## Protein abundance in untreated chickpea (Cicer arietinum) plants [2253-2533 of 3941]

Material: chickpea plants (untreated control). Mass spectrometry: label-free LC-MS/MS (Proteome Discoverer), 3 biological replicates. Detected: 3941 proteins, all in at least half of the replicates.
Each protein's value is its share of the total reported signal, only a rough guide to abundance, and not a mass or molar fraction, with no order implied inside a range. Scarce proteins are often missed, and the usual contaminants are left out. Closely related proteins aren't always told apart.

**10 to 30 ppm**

| gene | protein |
| --- | --- |
| A0A076L2J9 | Heat shock protein |
| A0A089YMT0 | (1->3)-beta-glucan endohydrolase |
| LOC101488224 | 5'-nucleotidase |
| LOC101488228 | Dethiobiotin synthase |
| LOC101488331 | serine racemase |
| LOC101488372 | OMPdecase |
| LOC101488425 | Photosystem I reaction center subunit V, chloroplastic |
| LOC101488438 | ras-related protein RABC1-like |
| LOC101488461 | Uncharacterized protein LOC101488461 isoform X2 |
| LOC101488595 | protein RETICULATA-RELATED 2, chloroplastic-like |
| LOC101488679 | Uncharacterized protein LOC101488679 |
| LOC101488777 | Beta-galactosidase |
| LOC101488870 | 1-aminocyclopropane-1-carboxylate oxidase homolog 4-like |
| LOC101489043 | Uncharacterized protein LOC101489043 |
| LOC101489163 | Phosphotransferase |
| LOC101489212 | Protein-lysine N-methyltransferase LOC101489212 |
| LOC101489514 | caffeoylshikimate esterase-like |
| LOC101489542 | pentatricopeptide repeat-containing protein At1g61870, mitochondrial |
| LOC101489611 | single-stranded DNA-binding protein, mitochondrial |
| LOC101489849 | 30S ribosomal protein S6 alpha, chloroplastic |
| LOC101490143 | DNA-directed RNA polymerases II, IV and V subunit 8B-like |
| LOC101490294 | protein TIC 22, chloroplastic |
| LOC101490572 | 1-acylglycerol-3-phosphate O-acyltransferase |
| LOC101490630 | beta-glucosidase 40-like |
| LOC101490720 | Glutathione transferase |
| LOC101490722 | probable carboxylesterase 15 |
| LOC101490835 | squamous cell carcinoma antigen recognized by T-cells 3 isoform X1 |
| LOC101490836 | splicing factor 3B subunit 1 |
| LOC101490942 | chaperone protein dnaJ A6, chloroplastic |
| LOC101491113 | Elongation factor G, mitochondrial |
| LOC101491179 | Uncharacterized protein LOC101491179 |
| LOC101491507 | Uncharacterized protein LOC101491507 |
| LOC101491605 | Lipoxygenase |
| LOC101491650 | Serine/threonine-protein phosphatase |
| LOC101491661 | probable aspartyl aminopeptidase |
| LOC101491845 | GDSL esterase/lipase At5g33370-like |
| LOC101491952 | protein FATTY ACID EXPORT 1, chloroplastic isoform X1 |
| LOC101491976 | ATP-dependent Clp protease proteolytic subunit |
| LOC101492208 | Mg-protoporphyrin IX chelatase |
| LOC101492584 | Nuclear pore protein |
| LOC101492753 | Uncharacterized protein LOC101492753 |
| LOC101492757 | vesicle-associated protein 1-2-like |
| LOC101492795 | Nuclear pore complex protein NUP35 |
| LOC101492799 | mitochondrial outer membrane protein porin 6 isoform X2 |
| LOC101492803 | synaptotagmin-5-like |
| LOC101492931 | Valyl-tRNA synthetase |
| LOC101493021 | Leucyl-tRNA synthetase |
| LOC101493162 | Arginyl-tRNA synthetase |
| LOC101493205 | Uncharacterized protein LOC101493205 |
| LOC101493322 | Deoxyuridine 5'-triphosphate nucleotidohydrolase |
| LOC101493369 | Uncharacterized protein LOC101493369 |
| LOC101493385 | Transmembrane 9 superfamily member |
| LOC101493541 | developmentally-regulated G-protein 3 |
| LOC101493644 | Methyltransferase |
| LOC101493655 | nuclear pore complex protein NUP155 isoform X1 |
| LOC101493753 | Sarcosine oxidase |
| LOC101493831 | calumenin |
| LOC101494009 | Glutamyl-tRNA synthetase |
| LOC101494031 | Annexin |
| LOC101494124 | Uridine kinase |
| LOC101494142 | cathepsin B-like protease 2 |
| LOC101494283 | Uncharacterized protein LOC101494283 |
| LOC101494566 | aquaporin PIP2-5-like |
| LOC101494645 | probable receptor protein kinase TMK1 |
| LOC101494647 | 26S proteasome non-ATPase regulatory subunit 7 homolog A |
| LOC101494740 | Peptidyl-prolyl cis-trans isomerase |
| LOC101494816 | 60S ribosomal export protein NMD3 |
| LOC101494858 | cytochrome b5 |
| LOC101494878 | Glutathione peroxidase |
| LOC101495071 | Uncharacterized protein LOC101495071 |
| LOC101495161 | acetyl-CoA acetyltransferase, cytosolic 1 |
| LOC101495172 | probable enoyl-CoA hydratase 2, mitochondrial |
| LOC101495211 | heterogeneous nuclear ribonucleoprotein Q |
| LOC101495254 | subtilisin-like protease SBT1.6 |
| LOC101495353 | BTB/POZ domain-containing protein At5g41330 |
| LOC101495391 | plant UBX domain-containing protein 1 isoform X1 |
| LOC101495747 | Protein-lysine N-methyltransferase LOC101495747 |
| LOC101495817 | (DL)-glycerol-3-phosphatase 2 isoform X1 |
| LOC101495897 | Nuclear proteasome inhibitor UBLCP1 |
| LOC101496018 | cysteine proteinase inhibitor 5 |
| LOC101496165 | plant UBX domain-containing protein 4-like |
| LOC101496266 | LOW QUALITY PROTEIN: uncharacterized protein LOC101496266 |
| LOC101496277 | Methionine aminopeptidase |
| LOC101496291 | omega-hydroxypalmitate O-feruloyl transferase |
| LOC101496330 | transmembrane emp24 domain-containing protein p24delta3-like |
| LOC101496357 | putative MO25-like protein At5g47540 |
| LOC101496847 | protein DEFECTIVE IN EXINE FORMATION 1 |
| LOC101496980 | Major facilitator superfamily domain-containing protein 5 |
| LOC101497172 | ER membrane protein complex subunit 2 |
| LOC101497216 | E3 ubiquitin-protein ligase UPL3 |
| LOC101497234 | 1,4-dihydroxy-2-naphthoyl-CoA thioesterase 1 |
| LOC101497420 | Tyrosine--tRNA ligase |
| LOC101497524 | carotene epsilon-monooxygenase, chloroplastic-like |
| LOC101497807 | phospholipid:diacylglycerol acyltransferase 1-like |
| LOC101497832 | Eukaryotic translation initiation factor 3 subunit A |
| LOC101497980 | PITH domain-containing protein 1 |
| LOC101498128 | probable splicing factor 3A subunit 1 |
| LOC101498140 | HMG1/2-like protein |
| LOC101498281 | O-phosphoserine phosphohydrolase |
| LOC101498284 | Glucose-1-phosphate adenylyltransferase |
| LOC101498395 | vacuolar-sorting protein BRO1 |
| LOC101498506 | protein KAKU4 isoform X1 |
| LOC101498515 | Signal recognition particle subunit SRP68 |
| LOC101498526 | Endoplasmic reticulum transmembrane protein |
| LOC101498588 | GDSL esterase/lipase At4g01130 isoform X1 |
| LOC101498664 | dentin sialophosphoprotein |
| LOC101498846 | TBCC domain-containing protein 1 |
| LOC101498857 | Uncharacterized protein LOC101498857 |
| LOC101498972 | maltose excess protein 1-like, chloroplastic |
| LOC101499122 | Inositol polyphosphate multikinase |
| LOC101499240 | polygalacturonase inhibitor-like |
| LOC101499361 | Protoporphyrinogen oxidase |
| LOC101499502 | protein MET1, chloroplastic |
| LOC101499711 | Clathrin light chain |
| LOC101499756 | Delta-1-pyrroline-5-carboxylate synthase |
| LOC101499819 | Chlorophyll a-b binding protein, chloroplastic |
| LOC101499824 | chitinase 2-like |
| LOC101499875 | fruit protein pKIWI502 |
| LOC101499906 | eukaryotic translation initiation factor 4B2 |
| LOC101499926 | HD domain-containing protein 2 |
| LOC101499929 | lysosomal Pro-X carboxypeptidase |
| LOC101499989 | Uncharacterized protein LOC101499989 |
| LOC101500140 | AMP deaminase |
| LOC101500172 | probable zinc metalloprotease EGY2, chloroplastic isoform X1 |
| LOC101500351 | oil body-associated protein 1A |
| LOC101500447 | cysteine protease XCP2-like precursor |
| LOC101500567 | Uncharacterized protein ECU03_1610 isoform X1 |
| LOC101500780 | 3-hydroxyisobutyrate dehydrogenase |
| LOC101500865 | putative quinone oxidoreductase |
| LOC101501013 | Peroxidase |
| LOC101501023 | vesicle-associated membrane protein 711-like |
| LOC101501251 | mitochondrial carnitine/acylcarnitine carrier-like protein |
| LOC101501517 | trafficking protein particle complex subunit 13 |
| LOC101501574 | protein SLOW GREEN 1, chloroplastic-like |
| LOC101501722 | protein PLASTID TRANSCRIPTIONALLY ACTIVE 12, chloroplastic |
| LOC101501797 | Carboxypeptidase |
| LOC101501836 | quinone oxidoreductase PIG3-like |
| LOC101501892 | (+)-neomenthol dehydrogenase-like isoform X1 |
| LOC101501903 | Carboxypeptidase |
| LOC101502062 | protein LlR18B-like |
| LOC101502207 | ABC transporter B family member 28 |
| LOC101502238 | calcium-dependent protein kinase 1-like |
| LOC101502250 | tocopherol cyclase, chloroplastic |
| LOC101502256 | Uncharacterized protein LOC101502256 |
| LOC101502262 | inner membrane protein PPF-1, chloroplastic |
| LOC101502378 | serine decarboxylase 1 |
| LOC101502599 | pentatricopeptide repeat-containing protein At1g74850, chloroplastic |
| LOC101502606 | Hydroxyisourate hydrolase |
| LOC101502609 | Fatty acyl-CoA reductase |
| LOC101502668 | Acetolactate synthase |
| LOC101502687 | Ketol-acid reductoisomerase |
| LOC101502995 | Uncharacterized protein LOC101502995 |
| LOC101503073 | protein ACCUMULATION AND REPLICATION OF CHLOROPLASTS 6, chloroplastic |
| LOC101503178 | Golgi apparatus membrane protein TVP23 |
| LOC101503370 | (1->3)-beta-glucan endohydrolase |
| LOC101503453 | Carboxypeptidase |
| LOC101503609 | mannosylglycoprotein endo-beta-mannosidase |
| LOC101503757 | alternative NAD(P)H-ubiquinone oxidoreductase C1, chloroplastic/mitochondrial |
| LOC101503894 | nuclear-pore anchor |
| LOC101504116 | protein FLUORESCENT IN BLUE LIGHT, chloroplastic isoform X1 |
| LOC101504170 | DNA-directed RNA polymerase subunit beta |
| LOC101504179 | muscle M-line assembly protein unc-89 |
| LOC101504197 | cytochrome P450 72A15-like |
| LOC101504249 | Uncharacterized protein LOC101504249 |
| LOC101504389 | pentatricopeptide repeat-containing protein PNM1, mitochondrial |
| LOC101504662 | Ribosomal RNA-processing protein 40 |
| LOC101504730 | Glucose-1-phosphate adenylyltransferase |
| LOC101504839 | Uncharacterized protein At4g28440-like |
| LOC101504873 | Uncharacterized protein LOC101504873 |
| LOC101505075 | Uncharacterized protein LOC101505075 |
| LOC101505252 | apoptosis-inducing factor homolog A-like |
| LOC101505266 | Uncharacterized protein LOC101505266 |
| LOC101505473 | topless-related protein 1-like isoform X1 |
| LOC101505532 | amidase 1 |
| LOC101505618 | Uncharacterized protein LOC101505618 isoform X1 |
| LOC101505625 | Conserved oligomeric Golgi complex subunit 5 |
| LOC101505692 | putative vesicle-associated membrane protein 726-like |
| LOC101505702 | Peroxidase |
| LOC101505793 | Phosphomevalonate kinase |
| LOC101505893 | Uncharacterized protein LOC101505893 |
| LOC101505906 | Anamorsin homolog |
| LOC101505970 | probable fructokinase-7 isoform X1 |
| LOC101506006 | protein canopy-1 |
| LOC101506115 | Uncharacterized protein LOC101506115 |
| LOC101506186 | protein RETICULATA-RELATED 4, chloroplastic-like |
| LOC101506217 | multiprotein-bridging factor 1b |
| LOC101506655 | Diacylglycerol O-acyltransferase |
| LOC101506772 | Uncharacterized protein LOC101506772 |
| LOC101506883 | stress-response A/B barrel domain-containing protein At5g22580-like |
| LOC101507197 | signal peptide peptidase-like |
| LOC101507231 | protein SRG1-like |
| LOC101507854 | Uncharacterized protein LOC101507854 |
| LOC101507954 | Large ribosomal subunit protein uL11m |
| LOC101507967 | reticulon-4-interacting protein 1, mitochondrial |
| LOC101507998 | ectonucleotide pyrophosphatase/phosphodiesterase family member 1-like |
| LOC101508013 | nuclear transcription factor Y subunit C-3-like |
| LOC101508044 | (1->3)-beta-glucan endohydrolase |
| LOC101508266 | NADH:ubiquinone reductase (non-electrogenic) |
| LOC101508283 | Ribosome biogenesis protein WDR12 homolog |
| LOC101508704 | Uncharacterized protein LOC101508704 isoform X2 |
| LOC101508833 | fe-S cluster assembly factor HCF101, chloroplastic |
| LOC101508948 | Glycylpeptide N-tetradecanoyltransferase |
| LOC101509016 | RNA-binding KH domain-containing protein PEPPER-like |
| LOC101509092 | Mitochondrial import inner membrane translocase subunit |
| LOC101509117 | Signal recognition particle 54 kDa protein |
| LOC101509245 | heat shock 70 kDa protein 8 |
| LOC101509336 | macrophage migration inhibitory factor homolog |
| LOC101509377 | flavonol synthase/flavanone 3-hydroxylase-like isoform X1 |
| LOC101509588 | fasciclin-like arabinogalactan protein 16 |
| LOC101509693 | Uncharacterized protein LOC101509693 |
| LOC101509718 | protein MODIFIED TRANSPORT TO THE VACUOLE 1 |
| LOC101509734 | Uncharacterized protein LOC101509734 |
| LOC101509773 | diacylglycerol kinase |
| LOC101509822 | basic 7S globulin-like |
| LOC101509984 | eukaryotic translation initiation factor 1 |
| LOC101510077 | glutelin type-D 1-like |
| LOC101510117 | palmitoyl-protein thioesterase 1-like isoform X1 |
| LOC101510143 | 50S ribosomal protein L9, chloroplastic |
| LOC101510305 | Uncharacterized protein LOC101510305 |
| LOC101510360 | peroxygenase isoform X1 |
| LOC101510431 | Glutamate dehydrogenase |
| LOC101510566 | 3-deoxy-manno-octulosonate cytidylyltransferase, mitochondrial |
| LOC101510839 | pre-mRNA-processing-splicing factor 8A |
| LOC101511079 | 10 kDa chaperonin 1, chloroplastic-like |
| LOC101511083 | Uncharacterized protein LOC101511083 |
| LOC101511121 | nitrilase-like protein 2 |
| LOC101511284 | Uncharacterized protein LOC101511284 |
| LOC101511341 | LRR repeats and ubiquitin-like domain-containing protein At2g30105 |
| LOC101511406 | alcohol dehydrogenase-like 4 |
| LOC101511437 | 54S ribosomal protein L24, mitochondrial |
| LOC101511485 | Deoxyhypusine hydroxylase |
| LOC101511486 | Glycerophosphodiester phosphodiesterase |
| LOC101511755 | probable mitochondrial import inner membrane translocase subunit TIM21 |
| LOC101511799 | Proteasome assembly chaperone 2 |
| LOC101511905 | Serine/threonine-protein phosphatase 2A activator |
| LOC101511941 | leucine-rich repeat extensin-like protein 4 |
| LOC101511967 | Uncharacterized protein LOC101511967 |
| LOC101511988 | actin-related protein 7 |
| LOC101512003 | S-adenosylmethionine carrier 1, chloroplastic/mitochondrial |
| LOC101512095 | Uncharacterized protein LOC101512095 |
| LOC101512117 | Peptidylprolyl isomerase |
| LOC101512430 | Cell wall hydroxyproline-rich glycoprotein |
| LOC101512451 | Uncharacterized protein LOC101512451 |
| LOC101512541 | NDR1/HIN1-like protein 6 |
| LOC101512543 | Amine oxidase |
| LOC101512548 | calcium-dependent protein kinase SK5 |
| LOC101512575 | pathogenesis-related protein STH-2-like |
| LOC101512626 | Aspartokinase |
| LOC101512748 | glycine-rich RNA-binding protein RZ1A |
| LOC101512907 | Uncharacterized protein LOC101512907 |
| LOC101512932 | cleavage and polyadenylation specificity factor subunit 1 |
| LOC101512962 | Serine/threonine-protein phosphatase |
| LOC101513046 | alpha,alpha-trehalose-phosphate synthase |
| LOC101513100 | pentatricopeptide repeat-containing protein At5g46580, chloroplastic |
| LOC101513113 | SUN domain-containing protein 1 |
| LOC101513271 | Dolichyl-diphosphooligosaccharide--protein glycotransferase |
| LOC101513288 | Glutamine-dependent NAD(+) synthetase |
| LOC101513338 | NAD(P)H-dependent 6'-deoxychalcone synthase-like |
| LOC101513382 | armadillo repeat-containing protein 6 |
| LOC101513479 | O-acyltransferase WSD1-like |
| LOC101513711 | cleft lip and palate transmembrane protein 1 homolog |
| LOC101513820 | tRNA (Guanine(10)-N2)-methyltransferase homolog |
| LOC101513826 | probable carboxylesterase 15 |
| LOC101513868 | thiosulfate sulfurtransferase 16, chloroplastic-like isoform X1 |
| LOC101513878 | Uncharacterized protein LOC101513878 |
| LOC101514782 | protein TONNEAU 1b-like |
| LOC101514827 | importin beta-like SAD2 homolog |
| LOC101514912 | eIF-2B GDP-GTP exchange factor subunit epsilon |
| LOC101514917 | Glycosyltransferase |
| LOC101514928 | thylakoid lumenal 15 kDa protein 1, chloroplastic |
| LOC101514952 | Ubiquinone biosynthesis protein |
| LOC101515239 | Reticulon-like protein |
| LOC101515370 | subtilisin-like protease SBT1.8 |
| LOC101515371 | calcium sensing receptor, chloroplastic |
| LOC101515514 | dehydrogenase/reductase SDR family member 7 |
| LOC101515757 | tetratricopeptide repeat domain-containing protein PYG7, chloroplastic |
| LOC105851633 | cytochrome P450 CYP736A12-like |
| LOC105851902 | RING-type E3 ubiquitin transferase |
| LOC105852204 | plant intracellular Ras-group-related LRR protein 9-like |
| MPK1 | Mitogen-activated protein kinase |
| UGT88E8 | Glycosyltransferase |